Title: Proximity interactome of HTLV-1 Tax1 genotype c (Australian variant) in human Jurkat T-cells (BioID2) [1-386 of 773]

Tax1 from an Australian isolate of HTLV-1 genotype c, the genotype highly prevalent in remote Central Australian communities, was fused to the promiscuous biotin ligase BioID2. The construct was expressed in Jurkat T-cells for 20 hours with added biotin. Biotinylated proteins were then captured with streptavidin. The ligase alone served as the background control.

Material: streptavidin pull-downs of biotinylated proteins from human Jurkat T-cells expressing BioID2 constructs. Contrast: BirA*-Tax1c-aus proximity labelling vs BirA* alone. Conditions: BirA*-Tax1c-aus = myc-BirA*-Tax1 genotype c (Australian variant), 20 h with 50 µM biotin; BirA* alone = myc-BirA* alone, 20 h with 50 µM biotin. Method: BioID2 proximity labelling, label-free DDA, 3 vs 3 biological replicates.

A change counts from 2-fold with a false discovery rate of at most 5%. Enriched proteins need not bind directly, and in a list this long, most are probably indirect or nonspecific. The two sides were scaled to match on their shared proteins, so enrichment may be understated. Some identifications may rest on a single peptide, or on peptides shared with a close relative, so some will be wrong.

Of 2837 proteins tested, 773 were enriched.

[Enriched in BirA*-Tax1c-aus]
Gene	Fold	Consistent replicates	q
RBM45	99x	3/3	0.0004
JUN	52x	3/3	2e-05
HNRNPLL	46x	3/3	1e-05
DNTTIP1	44x	3/3	0.0007
PDLIM2	41x	3/3	8e-06
CKS1B	36x	3/3	0.0002
WDR45B	35x	3/3	4e-05
DHFR	31x	3/3	4e-05
ARNT	29x	3/3	6e-05
POMP	29x	3/3	1e-05
TRAFD1	28x	3/3	1e-05
DYNLL1	28x	3/3	8e-06
SPATA2	27x	3/3	1e-05
PRDX5	26x	3/3	2e-05
TNFAIP3	26x	3/3	0.005
NMNAT1	25x	3/3	0.009
RBM14	25x	3/3	7e-06
PPIL1	25x	3/3	3e-05
ZMIZ2	24x	3/3	1e-05
TPT1	24x	3/3	2e-05
UHRF1	22x	3/3	1e-05
ZMIZ1	21x	3/3	0.0009
ZWINT	21x	3/3	0.0004
TOM1	20x	3/3	3e-05
AURKA	20x	3/3	0.0004
PHB2	20x	3/3	0.0002
GMFG	20x	3/3	0.0001
PDIA6	20x	3/3	0.0001
GPBP1L1	19x	3/3	1e-05
RNGTT	19x	3/3	3e-05
DSTN	18x	3/3	1e-05
SBDS	18x	3/3	0.0001
WDR74	17x	3/3	2e-05
RAD54L2	17x	3/3	8e-06
HSF2	17x	3/3	0.0001
PFN1	17x	3/3	2e-05
RPS5	16x	3/3	6e-05
ADRM1	15x	3/3	8e-05
DNAJA1	15x	3/3	8e-06
RAVER1	15x	3/3	8e-06
RPS12	15x	3/3	0.0002
PPIL3	15x	3/3	6e-05
DNAJB6	14x	3/3	9e-05
SUMO3	14x	3/3	8e-06
CCT2	14x	3/3	6e-06
CARHSP1	14x	3/3	2e-05
RBM4B	14x	3/3	2e-05
TCP1	13x	3/3	8e-06
TCF7L2	13x	3/3	4e-05
ATN1	13x	3/3	3e-05
RBM4	13x	3/3	9e-06
MCM7	13x	3/3	3e-05
RTRAF	12x	3/3	7e-05
MLX	12x	3/3	0.005
PALS2	12x	3/3	2e-05
SQSTM1	12x	3/3	1e-05
PDCL3	12x	3/3	2e-05
INS	12x	3/3	9e-05
HNRNPH2	12x	3/3	2e-05
CEP20	11x	3/3	6e-05
HNRNPA0	11x	3/3	8e-06
PARK7	11x	3/3	3e-05
PTBP3	11x	3/3	0.0003
OSTF1	11x	3/3	0.0003
CENATAC	11x	3/3	0.0004
TCF3	11x	3/3	1e-05
ETV3	11x	3/3	0.0003
HIRIP3	11x	3/3	8e-05
ERC1	11x	3/3	1e-05
CEP128	11x	3/3	9e-05
DCAF7	11x	3/3	4e-05
U2AF1	11x	3/3	0.004
MSI2	10x	3/3	0.0008
DERPC	10x	3/3	0.0007
NUDT1	10x	3/3	3e-05
ZNRF3	10x	3/3	0.0004
PCLAF	10x	3/3	9e-05
CSTF1	10x	3/3	6e-05
ZFAND1	9.9x	3/3	4e-05
MAGI3	9.9x	3/3	0.0005
APRT	9.7x	3/3	0.0003
MYL6	9.7x	3/3	2e-05
BCAP31	9.6x	3/3	0.0001
ZC3HAV1L	9.5x	3/3	6e-05
NUP35	9.5x	3/3	3e-05
TANK	9.5x	3/3	0.001
NAB1	9.4x	3/3	0.0002
CCNB1	9.4x	3/3	0.0006
SYF2	9.4x	3/3	6e-05
GINS3	9.3x	3/3	0.0001
GATA3	9.1x	3/3	0.0001
SDCBP	9x	3/3	0.003
TIAL1	9x	3/3	3e-05
HAUS8	9x	3/3	2e-05
RPS4X	8.9x	3/3	0.0003
MAP3K2	8.9x	3/3	0.0002
PDCL	8.9x	3/3	3e-05
CELF2	8.7x	3/3	3e-05
SMN1	8.7x	3/3	0.0002
EIF4E2	8.7x	3/3	0.0004
NFKB2	8.6x	3/3	3e-05
KPNA3	8.6x	3/3	2e-05
CDK1	8.6x	3/3	2e-05
PDLIM7	8.5x	3/3	0.0002
UTP4	8.5x	3/3	0.0001
CRTC2	8.4x	3/3	0.0003
PPP2R2A	8.4x	3/3	0.0001
UBOX5	8.4x	3/3	6e-05
ALG13	8.3x	3/3	9e-05
FAAP20	8.3x	3/3	0.002
PIN1	8.3x	3/3	0.0003
WDR25	8.2x	3/3	0.0003
HAS1	8.2x	3/3	0.0008
KCNK4	8.2x	3/3	0.0004
HNRNPA2B1	8.1x	3/3	4e-05
DTYMK	8.1x	3/3	0.0004
PRKCQ	8.1x	3/3	1e-05
PAN3	8.1x	3/3	0.008
HNRNPH1	8x	3/3	1e-05
NUTF2	7.8x	3/3	0.0005
TARDBP	7.7x	3/3	8e-05
TCF12	7.7x	3/3	1e-05
CHEK1	7.7x	3/3	0.0004
YTHDF3	7.6x	3/3	8e-06
ATP6V1F	7.5x	3/3	0.001
EXOSC8	7.5x	3/3	2e-05
PCNA	7.5x	3/3	0.0001
SEC24A	7.4x	3/3	9e-06
NECAP1	7.4x	3/3	9e-05
ELOC	7.4x	3/3	0.003
AHDC1	7.4x	3/3	0.0001
PLPBP	7.3x	3/3	8e-05
RAE1	7.3x	3/3	7e-05
SRM	7.3x	3/3	0.0004
DNAJA2	7.1x	3/3	1e-05
NCOA3	7.1x	3/3	9e-06
TAX1BP1	7.1x	3/3	0.004
KBTBD3	7x	3/3	2e-05
BABAM1	7x	3/3	0.0001
VRK1	7x	3/3	4e-05
SAR1A	6.9x	3/3	4e-05
DNAJA4	6.9x	3/3	8e-05
PTBP1	6.9x	3/3	1e-05
SORBS3	6.9x	3/3	9e-05
ZBTB11	6.9x	3/3	0.005
SETD5	6.8x	3/3	0.0008
ERC2	6.7x	3/3	0.0002
ZMYM5	6.6x	3/3	0.0002
JUNB	6.6x	3/3	2e-05
AXIN1	6.5x	3/3	0.0002
DLG1	6.5x	3/3	1e-05
AK6	6.5x	3/3	0.009
HSPA9	6.4x	3/3	0.0006
VBP1	6.4x	3/3	2e-05
CDK9	6.3x	3/3	0.001
CHPF	6.3x	3/3	3e-05
NKX2-5	6.3x	3/3	6e-05
NCOA1	6.2x	3/3	4e-05
RPS27	6.2x	3/3	0.0002
ELAVL1	6.2x	3/3	3e-05
PSMB1	6.2x	3/3	0.002
RIOK3	6.2x	3/3	0.002
PROSER2	6.1x	3/3	0.0007
BANP	6.1x	3/3	0.0004
LDB1	6.1x	3/3	0.0002
ANXA5	6.1x	3/3	0.0005
UFD1	6.1x	3/3	0.0002
RAB7A	6.1x	3/3	9e-05
SIRT6	6.1x	3/3	0.0003
HNRNPH3	6x	3/3	2e-05
MED8	6x	3/3	4e-05
CFAP298	5.9x	3/3	0.0005
BCL9L	5.9x	3/3	0.001
PPA1	5.9x	3/3	4e-05
NDUFA8	5.9x	3/3	0.0008
BTF3	5.9x	3/3	4e-05
NMT1	5.8x	3/3	3e-05
CEP250	5.8x	3/3	0.0001
THAP11	5.8x	3/3	0.0002
SNX3	5.7x	3/3	3e-05
GPBP1	5.7x	3/3	0.0004
NDC80	5.7x	3/3	5e-05
RBM22	5.7x	3/3	2e-05
MED13	5.7x	3/3	0.0005
BCAS2	5.7x	3/3	3e-05
ISY1	5.7x	3/3	0.0002
NAF1	5.6x	3/3	0.0007
NME1	5.6x	3/3	0.0002
ANP32E	5.6x	3/3	0.003
CDK5	5.6x	3/3	0.0004
MCRIP2	5.6x	3/3	0.0001
SEMG1	5.6x	3/3	0.004
PDLIM1	5.6x	3/3	0.002
RPS21	5.6x	3/3	0.001
BARD1	5.5x	3/3	0.0003
TOX	5.5x	3/3	0.0005
ATXN1L	5.5x	3/3	0.0002
SUMO2	5.5x	3/3	0.0007
TNIP1	5.5x	3/3	0.0001
FBXO5	5.5x	3/3	0.001
KMT2E	5.5x	3/3	0.0002
CLK1	5.5x	3/3	0.0001
CUEDC2	5.5x	3/3	0.0001
CEBPB	5.4x	3/3	0.0002
CSNK1E	5.4x	3/3	0.0002
IFT43	5.4x	3/3	0.02
PLCG1	5.4x	3/3	3e-05
NOB1	5.4x	3/3	0.0002
NBR1	5.4x	3/3	0.0002
EIF3I	5.3x	3/3	0.002
WDR45	5.3x	3/3	0.0003
XRN2	5.3x	3/3	4e-05
CAPG	5.2x	3/3	2e-05
CFL1	5.2x	3/3	0.0002
CBX4	5.2x	3/3	0.0008
MBNL1	5.2x	3/3	5e-05
FAM168A	5.1x	3/3	0.0008
ARMCX4	5.1x	3/3	0.001
RNF114	5.1x	3/3	0.0003
INTS6	5.1x	3/3	0.01
MIA3	5.1x	3/3	3e-05
PRDX2	5.1x	3/3	0.0001
MAFK	5.1x	3/3	0.004
EIF4EBP1	5.1x	3/3	4e-05
SLAIN1	5.1x	3/3	0.0004
CNOT4	5.1x	3/3	9e-05
MEF2C	5x	3/3	0.0002
AUNIP	5x	3/3	0.0009
ZBTB33	4.9x	3/3	0.004
PEA15	4.9x	3/3	0.005
NUDCD3	4.9x	3/3	0.003
MATR3	4.9x	3/3	3e-05
PSMB2	4.9x	3/3	0.0007
CSPP1	4.8x	3/3	5e-05
SLU7	4.8x	3/3	7e-05
MGMT	4.8x	3/3	0.0009
TRAPPC2B	4.8x	3/3	0.02
CREBBP	4.8x	3/3	0.0002
FUS	4.7x	3/3	0.0003
RPL12	4.7x	3/3	0.002
THOC3	4.7x	3/3	0.002
MBIP	4.7x	3/3	2e-05
TYMS	4.7x	3/3	0.01
EIF4A3	4.7x	3/3	0.0003
MCRIP1	4.6x	3/3	0.002
OLFM1	4.6x	3/3	0.001
IKBKG	4.6x	3/3	2e-05
FLI1	4.6x	3/3	0.0005
ATP5PD	4.5x	3/3	0.0006
NUDCD2	4.5x	3/3	0.0008
TXNL1	4.5x	3/3	0.0006
NECAP2	4.5x	3/3	5e-05
EOMES	4.5x	3/3	0.002
CGGBP1	4.5x	3/3	0.0006
RBM7	4.5x	3/3	0.0006
EIF5A2	4.5x	3/3	0.001
HNRNPDL	4.4x	3/3	0.0003
CCT8	4.4x	3/3	2e-05
GRSF1	4.4x	3/3	0.0007
MED6	4.4x	3/3	0.0002
PYGO2	4.4x	3/3	0.003
LGALS1	4.4x	3/3	0.006
FOXP4	4.4x	3/3	0.0007
PSMA4	4.4x	3/3	0.0002
BAIAP2	4.4x	3/3	0.0004
ARFIP2	4.4x	3/3	5e-05
CEP57	4.3x	3/3	0.0004
CLK3	4.3x	3/3	0.0006
ATP5F1B	4.3x	3/3	0.002
EIF4A1	4.3x	3/3	3e-05
CELF1	4.3x	3/3	0.0001
PPP6C	4.3x	3/3	0.002
UTP11	4.3x	3/3	0.001
BORCS7	4.3x	3/3	0.0006
ZNF367	4.2x	3/3	0.0002
TMEM131	4.2x	3/3	0.0006
PSMC3	4.2x	3/3	0.0008
DDX5	4.2x	3/3	6e-05
CCNA2	4.2x	3/3	0.002
U2AF2	4.1x	3/3	5e-05
HDAC7	4.1x	3/3	0.006
METAP2	4.1x	3/3	0.002
MIDEAS	4.1x	3/3	6e-05
RPL26	4.1x	3/3	0.01

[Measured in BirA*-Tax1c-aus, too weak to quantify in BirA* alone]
Gene	Replicates detected
PDRG1	3/3
CYCS	3/3
PSMA6	3/3
RBIS	3/3
SCNM1	3/3
DUSP11	3/3
AKAP8	3/3
CARD6	3/3
CKS2	3/3
DNAJB4	3/3
SNRPG	3/3
ZNF746	3/3
SEC24D	3/3
MAT2B	3/3
IP6K2	3/3
MIX23	3/3
ATF3	3/3
UBXN1	3/3
DNMT3A	3/3
SIPA1L2	3/3
PROSER1	3/3
PSRC1	3/3
LAP3	3/3
UBE2D3	3/3
MIF	3/3
WBP2	3/3
RBM23	3/3
RPSA	3/3
ZBTB1	3/3
LIN7A	3/3
NFATC2IP	3/3
S100A4	3/3
TOB2	3/3
ZNF330	3/3
QKI	3/3
MZT2B	3/3
PSMA2	3/3
RPA3	3/3
NFYA	3/3
PDCD7	3/3
PAFAH1B3	3/3
ID3	3/3
UBE2W	3/3
CEP63	3/3
DAAM2	3/3
PSMA1	3/3
VEZF1	3/3
HPF1	3/3
MYEF2	3/3
NFIB	3/3
PAIP2	3/3
VRK3	3/3
TDP2	3/3
RAD23A	3/3
ARID5A	3/3
THG1L	3/3
CCNH	3/3
DLD	3/3
FAM98B	3/3
PITPNB	3/3
KAT5	3/3
RAB1A	3/3
PSMD10	3/3
MED10	3/3
MTPN	3/3
AP4M1	3/3
HVCN1	3/3
CASC3	3/3
TFE3	3/3
EID2	3/3
FAM222B	3/3
ZBED3	3/3
POLR2I	3/3
COA7	3/3
ZFP36L1	3/3
MRPL43	3/3
MED21	3/3
NUF2	3/3
GABARAPL2	3/3
LIN52	3/3
C1orf122	3/3
PSMA3	3/3
CLNS1A	3/3
NUMBL	3/3
KAT7	3/3
EMC8	3/3
TXNL4A	3/3
KHDRBS3	3/3
NGDN	3/3
EGR1	3/3
ZFP36	3/3
ZMYM6	3/3
SH2D2A	3/3
NDUFA6	3/3
ACSL4	3/3
BAG4	3/3
KANSL2	3/3
CORO1B	3/3
CCDC28A	3/3
TTLL12	3/3
PDCD2	3/3
PDCD2L	3/3

RNA-binding protein 45 heads the list, followed by JUN, HNRNPLL, DNTTIP1 and PDLIM2. Known NF-κB pathway members also score well, including TNFAIP3, TRAFD1, SPATA2 and the p100 precursor NFKB2. Tax induces NFKB2, TNFAIP3 and JUN transcriptionally, so their enrichment may partly reflect higher levels in the cell.